== Pseudomonas aeruginosa astA, Arginine N-succinyltransferase subunit alpha [P80357] ==

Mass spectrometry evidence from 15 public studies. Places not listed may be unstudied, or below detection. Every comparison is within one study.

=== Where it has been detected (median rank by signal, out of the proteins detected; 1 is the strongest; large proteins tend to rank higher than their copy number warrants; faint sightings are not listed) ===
- cultured cells  #690 of 2800 (13 studies, middle half 500 to 890)
- cultured cells (Pseudomonas aeruginosa with Pseudomonas phage phiKZ)  #780 of 3000 (2 studies, 620 to 940)
- cultured cells (Pseudomonas aeruginosa with Pseudomonas phage WCHPA-P1)  #1100 of 3400 (1 study)
- intracellular in epithelial cells (Pseudomonas aeruginosa with Homo sapiens)  #1300 of 4200 (1 study)

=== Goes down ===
- Pseudomonas aeruginosa clinical isolate LESB58 grown in cation-adjusted Mueller-Hinton broth; carbenicillin (4 h) vs untreated 4 h control: 2-fold (n=4)
- Pseudomonas aeruginosa cultured in LB medium to early stationary phase; oxaborole-resistant mutant 10 vs wild type: 1.8-fold (n=4)
- Pseudomonas aeruginosa cultured in LB medium to early stationary phase; oxaborole-resistant mutant 11 vs wild type: 1.7-fold (n=4)